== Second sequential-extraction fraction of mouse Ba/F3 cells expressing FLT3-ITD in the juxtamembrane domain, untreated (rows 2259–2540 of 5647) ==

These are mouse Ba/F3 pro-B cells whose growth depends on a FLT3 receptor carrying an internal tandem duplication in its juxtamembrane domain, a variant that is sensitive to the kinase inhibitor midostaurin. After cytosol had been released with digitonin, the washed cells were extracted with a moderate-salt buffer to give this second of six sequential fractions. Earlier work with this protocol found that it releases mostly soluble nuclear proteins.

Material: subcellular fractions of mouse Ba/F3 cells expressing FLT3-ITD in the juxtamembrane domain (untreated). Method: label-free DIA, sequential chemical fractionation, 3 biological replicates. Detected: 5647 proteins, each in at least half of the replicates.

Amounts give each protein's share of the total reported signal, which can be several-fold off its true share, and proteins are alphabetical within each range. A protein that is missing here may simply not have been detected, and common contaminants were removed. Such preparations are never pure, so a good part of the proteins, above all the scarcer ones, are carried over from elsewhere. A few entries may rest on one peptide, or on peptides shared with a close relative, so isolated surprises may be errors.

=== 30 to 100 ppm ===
AP2-associated protein kinase 1 (Aak1) [Q3UHJ0]; Long-chain specific acyl-CoA dehydrogenase, mitochondrial (Acadl) [P51174]; Double-stranded RNA-specific adenosine deaminase (Adar) [Q99MU3]; ADP-ribosylhydrolase ARH1 (Adprh) [P54923]; Adprhl2; Ahnak; Adenylate kinase isoenzyme 6 (Ak6) [Q8VCP8]; A-kinase anchor protein 8 (Akap8) [Q9DBR0].
Delta-aminolevulinic acid dehydratase (Alad) [P10518]; Methylmalonate-semialdehyde/malonate-semialdehyde dehydrogenase [acylating], mitochondrial (Aldh6a1) [Q9EQ20]; AMMECR1-like protein (Ammecr1l) [Q8JZZ6]; Anaphase-promoting complex subunit 10 (Anapc10) [Q8K2H6]; Annexin A11 (Anxa11) [P97384]; AP-1 complex subunit gamma-like 2 (Ap1g2) [O88512]; AP-3 complex subunit mu-1 (Ap3m1) [Q9JKC8]; Arfaptin-2 (Arfip2) [Q8K221].
Rho GTPase-activating protein 11A (Arhgap11a) [Q80Y19]; Rho GTPase-activating protein 5 (Arhgap5) [P97393]; Activating signal cointegrator 1 complex subunit 3 (Ascc3) [E9PZJ8]; Cyclic AMP-dependent transcription factor ATF-7 (Atf7) [Q8R0S1]; Atrophin-1 (Atn1) [O35126]; V-type proton ATPase subunit G 1 (Atp6v1g1) [Q9CR51]; Beta-2-microglobulin (B2m) [P01887]; BAG family molecular chaperone regulator 5 (Bag5) [Q8CI32].
Protein BANP (Banp) [Q8VBU8]; Bromodomain adjacent to zinc finger domain protein 1A (Baz1a) [O88379]; Class E basic helix-loop-helix protein 40 (Bhlhe40) [O35185]; Transcription factor BTF3 homolog 4 (Btf3l4) [Q9CQH7]; Complement C3 (C3) [P01027]; Protein CBFA2T3 (Cbfa2t3) [O54972]; Coiled-coil domain-containing protein 97 (Ccdc97) [Q9DBT3]; Cyclin-C (Ccnc) [Q62447].
CD48 antigen (Cd48) [P18181]; Cell division cycle-associated protein 3 (Cdca3) [Q99M54]; Borealin (Cdca8) [Q8BHX3]; Cyclin-dependent kinase 2-associated protein 1 (Cdk2ap1) [O35207]; Cyclin-dependent kinase 6 (Cdk6) [Q64261]; Cenpf; Chd3; Serine/threonine-protein kinase Chk1 (Chek1) [O35280].
Charged multivesicular body protein 3 (Chmp3) [Q9CQ10]; Cysteine and histidine-rich domain-containing protein 1 (Chordc1) [Q9D1P4]; Corepressor interacting with RBPJ 1 (Cir1) [Q9DA19]; Cold-inducible RNA-binding protein (Cirbp) [P60824]; CDGSH iron-sulfur domain-containing protein 3, mitochondrial (Cisd3) [B1AR13]; Citron Rho-interacting kinase (Cit) [P49025]; CAP-Gly domain-containing linker protein 1 (Clip1) [Q922J3]; Citramalyl-CoA lyase, mitochondrial (Clybl) [Q8R4N0].
Conserved oligomeric Golgi complex subunit 2 (Cog2) [Q921L5]; Conserved oligomeric Golgi complex subunit 3 (Cog3) [Q8CI04]; Conserved oligomeric Golgi complex subunit 6 (Cog6) [Q8R3I3]; Conserved oligomeric Golgi complex subunit 7 (Cog7) [Q3UM29]; Col6a3; Oxygen-dependent coproporphyrinogen-III oxidase, mitochondrial (Cpox) [P36552]; Casein kinase I isoform delta (Csnk1d) [Q9DC28]; Cathepsin D (Ctsd) [P18242].
Dynactin subunit 5 (Dctn5) [Q9QZB9]; Probable ATP-dependent RNA helicase DDX27 (Ddx27) [Q921N6]; DENN domain-containing protein 4B (Dennd4b) [Q3U1Y4]; DNA fragmentation factor subunit beta (Dffb) [O54788]; Dhx35; DnaJ homolog subfamily B member 6 (Dnajb6) [O54946]; Dynamin-1-like protein (Dnm1l) [Q8K1M6]; Docking protein 1 (Dok1) [P97465].
Dipeptidyl peptidase 3 (Dpp3) [Q99KK7]; Developmentally-regulated GTP-binding protein 2 (Drg2) [Q9QXB9]; E3 ubiquitin-protein ligase DTX3L (Dtx3l) [Q3UIR3]; Transcription factor E2F4 (E2f4) [Q8R0K9]; Delta(3,5)-Delta(2,4)-dienoyl-CoA isomerase, mitochondrial (Ech1) [O35459]; EF-hand calcium-binding domain-containing protein 14 (Efcab14) [Q8BGQ6]; Probable RNA-binding protein EIF1AD (Eif1ad) [Q3THJ3]; Eukaryotic translation initiation factor 1b (Eif1b) [Q9CXU9].
Translation initiation factor eIF2B subunit alpha (Eif2b1) [Q99LC8]; Echinoderm microtubule-associated protein-like 4 (Eml4) [Q3UMY5]; Steroid hormone receptor ERR1 (Esrra) [O08580]; Exocyst complex component 8 (Exoc8) [Q6PGF7]; Exosome complex component RRP40 (Exosc3) [Q7TQK4]; Protein FAM91A1 (Fam91a1) [Q3UVG3]; Forkhead box protein J3 (Foxj3) [Q8BUR3]; Alpha-(1,6)-fucosyltransferase (Fut8) [Q9WTS2].
Retrovirus-related Env polyprotein from Fv-4 locus (Fv4) [P11370]; RNA-binding protein FXR2 (Fxr2) [Q9WVR4]; Lysosomal alpha-glucosidase (Gaa) [P70699]; Gatd3a; Golgi apparatus protein 1 (Glg1) [Q61543]; Predicted gene, 49416 (Gm49416); Glucosamine 6-phosphate N-acetyltransferase (Gnpnat1) [Q9JK38]; Phospholipid hydroperoxide glutathione peroxidase GPX4 (Gpx4) [O70325].
HAUS augmin-like complex subunit 3 (Haus3) [Q8QZX2]; HAUS augmin-like complex subunit 5 (Haus5) [Q9D786]; Hepatocyte growth factor-regulated tyrosine kinase substrate (Hgs) [Q99LI8]; Huntingtin-interacting protein 1-related protein (Hip1r) [Q9JKY5]; High mobility group protein 20A (Hmg20a) [Q9DC33]; Isoleucine--tRNA ligase, mitochondrial (Iars2) [Q8BIJ6]; Little elongation complex subunit 1 (Ice1) [E9Q286]; Impad1.
SOSS complex subunit C (Inip) [Q3TXT3]; Inositol polyphosphate-4-phosphatase type I A (Inpp4a) [Q9EPW0]; Ras GTPase-activating-like protein IQGAP2 (Iqgap2) [Q3UQ44]; Pre-mRNA-splicing factor ISY1 homolog (Isy1) [Q69ZQ2]; Inositol-3-phosphate synthase 1 (Isyna1) [Q9JHU9]; Bifunctional arginine demethylase and lysyl-hydroxylase JMJD6 (Jmjd6) [Q9ERI5]; KAT8 regulatory NSL complex subunit 1 (Kansl1) [Q80TG1]; Lysine-specific histone demethylase 1B (Kdm1b) [Q8CIG3].
Kinesin-like protein KIF18B (Kif18b) [Q6PFD6]; Kinesin-1 heavy chain (Kif5b) [Q61768]; Ragulator complex protein LAMTOR2 (Lamtor2) [Q9JHS3]; Glutathione S-transferase LANCL1 (Lancl1) [O89112]; Lipid droplet-associated hydrolase (Ldah) [Q8BVA5]; Galectin-3-binding protein (Lgals3bp) [Q07797]; Protein lin-54 homolog (Lin54) [Q571G4]; Leucine-rich repeat flightless-interacting protein 1 (Lrrfip1) [Q3UZ39].
Protein LSM14 homolog B (Lsm14b) [Q8CGC4]; Tyrosine-protein kinase Lyn (Lyn) [P25911]; Dual specificity mitogen-activated protein kinase kinase 3 (Map2k3) [O09110]; Mitogen-activated protein kinase kinase kinase kinase 5 (Map4k5) [Q8BPM2]; Serine/threonine-protein kinase MARK2 (Mark2) [Q05512]; Multiple coagulation factor deficiency protein 2 homolog (Mcfd2) [Q8K5B2]; Mediator of RNA polymerase II transcription subunit 19 (Med19) [Q8C1S0]; Mediator of RNA polymerase II transcription subunit 22 (Med22) [Q62276].
Mediator of RNA polymerase II transcription subunit 7 (Med7) [Q9CZB6]; RNA N(6)-adenosine-methyltransferase METTL16 (Mettl16) [Q9CQG2]; [F-actin]-monooxygenase MICAL1 (Mical1) [Q8VDP3]; Protein MIS12 homolog (Mis12) [Q9CY25]; MLX-interacting protein (Mlxip) [Q2VPU4]; CDK-activating kinase assembly factor MAT1 (Mnat1) [P51949]; Max-binding protein MNT (Mnt) [O08789]; Ribosome-recycling factor, mitochondrial (Mrrf) [Q9D6S7].
Male-specific lethal 1 homolog (Msl1) [Q6PDM1]; E3 ubiquitin-protein ligase MSL2 (Msl2) [Q69ZF8]; Serine/threonine-protein kinase mTOR (Mtor) [Q9JLN9]; Myb-related protein B (Mybl2) [P48972]; MYG1 exonuclease (Myg1) [Q9JK81]; Myl12a; Unconventional myosin-Ic (Myo1c) [Q9WTI7]; N-alpha-acetyltransferase 35, NatC auxiliary subunit (Naa35) [Q6PHQ8].
Cytoplasmic protein NCK2 (Nck2) [O55033]; Nicastrin (Ncstn) [P57716]; Kinetochore protein NDC80 homolog (Ndc80) [Q9D0F1]; NADH-ubiquinone oxidoreductase 75 kDa subunit, mitochondrial (Ndufs1) [Q91VD9]; NADH dehydrogenase [ubiquinone] flavoprotein 2, mitochondrial (Ndufv2) [Q9D6J6]; Adaptin ear-binding coat-associated protein 2 (Necap2) [Q9D1J1]; Nuclear factor NF-kappa-B p100 subunit (Nfkb2) [Q9WTK5]; MKI67 FHA domain-interacting nucleolar phosphoprotein (Nifk) [Q91VE6].
Nucleolar complex protein 4 homolog (Noc4l) [Q8BHY2]; Nuclear receptor subfamily 2 group C member 1 (Nr2c1) [Q505F1]; Histone-lysine N-methyltransferase NSD3 (Nsd3) [Q6P2L6]; 5'(3')-deoxyribonucleotidase, cytosolic type (Nt5c) [Q9JM14]; NudC domain-containing protein 2 (Nudcd2) [Q9CQ48]; Kinetochore protein Nuf2 (Nuf2) [Q99P69]; Nuclear pore complex protein Nup155 (Nup155) [Q99P88]; Nuclear pore complex protein Nup88 (Nup88) [Q8CEC0].
Polyadenylate-binding protein-interacting protein 1 (Paip1) [Q8VE62]; Serine/threonine-protein kinase PAK 4 (Pak4) [Q8BTW9]; Paralemmin-1 (Palm) [Q9Z0P4]; Poly(A) polymerase alpha (Papola) [Q61183]; Lymphokine-activated killer T-cell-originated protein kinase (Pbk) [Q9JJ78]; Pre-B-cell leukemia transcription factor 2 (Pbx2) [O35984]; Pre-B-cell leukemia transcription factor 3 (Pbx3) [O35317]; Protein RRP5 homolog (Pdcd11) [Q6NS46].
Platelet endothelial cell adhesion molecule (Pecam1) [Q08481]; Peroxisomal ATPase PEX6 (Pex6) [Q99LC9]; Prefoldin subunit 5 (Pfdn5) [Q9WU28]; PHD finger protein 10 (Phf10) [Q9D8M7]; PHD finger protein 21A (Phf21a) [Q6ZPK0]; PHD finger protein 23 (Phf23) [Q8BSN5]; Phosphatidylinositol 4-kinase alpha (Pi4ka) [E9Q3L2]; PIH1 domain-containing protein 1 (Pih1d1) [Q9CQJ2].
Putative phospholipase B-like 2 (Plbd2) [Q3TCN2]; Pleckstrin homology domain-containing family A member 2 (Plekha2) [Q9ERS5]; Plekha5; DNA-directed RNA polymerase II subunit RPB4 (Polr2d) [Q9D7M8]; DNA-directed RNA polymerase II subunit RPB9 (Polr2i) [P60898]; Pop1; Suppressor of SWI4 1 homolog (Ppan) [Q91YU8]; Serine/threonine-protein phosphatase 2A 55 kDa regulatory subunit B alpha isoform (Ppp2r2a) [Q6P1F6].
Serine/threonine-protein phosphatase 4 regulatory subunit 2 (Ppp4r2) [Q0VGB7]; PR domain zinc finger protein 10 (Prdm10) [Q3UTQ7]; DNA-dependent protein kinase catalytic subunit (Prkdc) [P97313]; Protein arginine N-methyltransferase 5 (Prmt5) [Q8CIG8]; Psmb9; 26S proteasome non-ATPase regulatory subunit 9 (Psmd9) [Q9CR00]; Proteasome activator complex subunit 2 (Psme2) [P97372]; Pumilio homolog 1 (Pum1) [Q80U78].
Partner of Y14 and mago (Pym1) [Q8CHP5]; R3hdm1; Rab3 GTPase-activating protein non-catalytic subunit (Rab3gap2) [Q8BMG7]; Ras-related protein Rap-1A (Rap1a) [P62835]; Rapgef6; Ras GTPase-activating protein 3 (Rasa3) [Q60790]; RNA-binding protein 38 (Rbm38) [Q62176]; RNA-binding protein 7 (Rbm7) [Q9CQT2].
Protein RER1 (Rer1) [Q9CQU3]; Regulator of microtubule dynamics protein 1 (Rmdn1) [Q9DCV4]; E3 ubiquitin-protein ligase RNF114 (Rnf114) [Q9ET26]; E3 ubiquitin-protein ligase RNF213 (Rnf213) [E9Q555]; Ribose-5-phosphate isomerase (Rpia) [P47968]; Dolichyl-diphosphooligosaccharide--protein glycosyltransferase subunit 2 (Rpn2) [Q9DBG6]; Ribonuclease P protein subunit p40 (Rpp40) [Q8R1F9]; Regulation of nuclear pre-mRNA domain-containing protein 2 (Rprd2) [Q6NXI6].
Ras-responsive element-binding protein 1 (Rreb1) [Q3UH06]; Ribonucleoside-diphosphate reductase subunit M2 (Rrm2) [P11157]; RRP15-like protein (Rrp15) [Q9CYX7]; Protein S100-A13 (S100a13) [P97352]; Deoxynucleoside triphosphate triphosphohydrolase SAMHD1 (Samhd1) [Q60710]; Small COPII coat GTPase SAR1B (Sar1b) [Q9CQC9]; Protein strawberry notch homolog 1 (Sbno1) [Q689Z5]; Actin-histidine N-methyltransferase (Setd3) [Q91WC0].
Sgo2; SHC-transforming protein 1 (Shc1) [P98083]; SKA complex subunit 1 (Ska1) [Q9CPV1]; SAFB-like transcription modulator (Sltm) [Q8CH25]; Nonsense-mediated mRNA decay factor SMG9 (Smg9) [Q9DB90]; Smad nuclear-interacting protein 1 (Snip1) [Q8BIZ6]; Transcription factor Sp2 (Sp2) [Q9D2H6]; Transcription factor Sp3 (Sp3) [O70494].
Spata5; Serum response factor-binding protein 1 (Srfbp1) [Q9CZ91]; Protein SSXT (Ss18) [Q62280]; Signal transducing adapter molecule 2 (Stam2) [O88811]; Signal transducer and activator of transcription 1 (Stat1) [P42225]; Spermatid perinuclear RNA-binding protein (Strbp) [Q91WM1]; Syntaxin-binding protein 5 (Stxbp5) [Q8K400]; Switch-associated protein 70 (Swap70) [Q6A028].
Tyrosine-protein kinase SYK (Syk) [P48025]; Transcriptional adapter 1 (Tada1) [Q99LM9]; Tada2b; Transcription initiation factor TFIID subunit 10 (Taf10) [Q8K0H5]; Transcription initiation factor TFIID subunit 12 (Taf12) [Q8VE65]; Transcription initiation factor TFIID subunit 2 (Taf2) [Q8C176]; Transcription initiation factor TFIID subunit 5 (Taf5) [Q8C092]; TAF6-like RNA polymerase II p300/CBP-associated factor-associated factor 65 kDa subunit 6L (Taf6l) [Q8R2K4].
Transcription initiation factor TFIID subunit 7 (Taf7) [Q9R1C0]; TBC1 domain family member 10B (Tbc1d10b) [Q8BHL3]; TBC1 domain family member 5 (Tbc1d5) [Q80XQ2]; Testis-expressed protein 10 (Tex10) [Q3URQ0]; THUMP domain-containing protein 1 (Thumpd1) [Q99J36]; Serine/threonine-protein kinase tousled-like 2 (Tlk2) [O55047]; Talin-2 (Tln2) [Q71LX4]; Putative divalent cation/proton antiporter TMEM165 (Tmem165) [P52875].
Toll-interacting protein (Tollip) [Q9QZ06]; Tumor protein D52 (Tpd52) [Q62393]; Trafficking protein particle complex subunit 2-like protein (Trappc2l) [Q9JME7]; Trafficking protein particle complex subunit 4 (Trappc4) [Q9ES56]; Transcriptional-regulating factor 1 (Trerf1) [Q8BXJ2]; Trip11; tRNA (adenine(58)-N(1))-methyltransferase non-catalytic subunit TRM6 (Trmt6) [Q8CE96]; Translin-associated protein X (Tsnax) [Q9QZE7].
Tubulin alpha-1C chain (Tuba1c) [P68373]; Ubiquitin-conjugating enzyme E2 J2 (Ube2j2) [Q6P073]; Ubiquitin-conjugating enzyme E2 variant 2 (Ube2v2) [Q9D2M8]; Ubiquitin conjugation factor E4 A (Ube4a) [E9Q735]; Upstream-binding protein 1 (Ubp1) [Q811S7]; Uroporphyrinogen decarboxylase (Urod) [P70697]; U3 small nucleolar RNA-associated protein 15 homolog (Utp15) [Q8C7V3]; U3 small nucleolar RNA-associated protein 18 homolog (Utp18) [Q5SSI6].
U3 small nucleolar RNA-associated protein 6 homolog (Utp6) [Q8VCY6]; Protein VAC14 homolog (Vac14) [Q80WQ2]; Vesicle-associated membrane protein 3 (Vamp3) [P63024]; Vinculin (Vcl) [Q64727]; Deubiquitinating protein VCPIP1 (Vcpip1) [Q8CDG3]; Spermatogenesis-defective protein 39 homolog (Vipas39) [Q8BGQ1]; Vacuolar protein sorting-associated protein 33B (Vps33b) [P59016]; Vacuolar protein sorting-associated protein 37B (Vps37b) [Q8R0J7].
Ribosome biogenesis protein WDR12 (Wdr12) [Q9JJA4]; WD repeat-containing protein 3 (Wdr3) [Q8BHB4]; WD repeat domain phosphoinositide-interacting protein 3 (Wdr45b) [Q9CR39]; WD repeat-containing protein 75 (Wdr75) [Q3U821]; Exportin-5 (Xpo5) [Q924C1]; YEATS domain-containing protein 4 (Yeats4) [Q9CR11]; Zinc finger and BTB domain-containing protein 7B (Zbtb7b) [Q64321]; Zinc finger CCCH-type antiviral protein 1-like (Zc3hav1l) [Q8BFR1].
Zinc finger C3HC-type protein 1 (Zc3hc1) [Q80YV2]; AN1-type zinc finger protein 1 (Zfand1) [Q8BFR6]; C2H2-type domain-containing protein (Zfp280b); Zinc finger MYM-type protein 3 (Zmym3) [Q9JLM4]; Zinc finger MYM-type protein 4 (Zmym4) [A2A791]; Zinc finger protein 143 (Znf143) [O70230]; Zinc finger protein 330 (Znf330) [Q922H9]; E3 ubiquitin-protein ligase ZNF598 (Znf598) [Q80YR4].
Znrd1; ZZ-type zinc finger-containing protein 3 (Zzz3) [Q6KAQ7].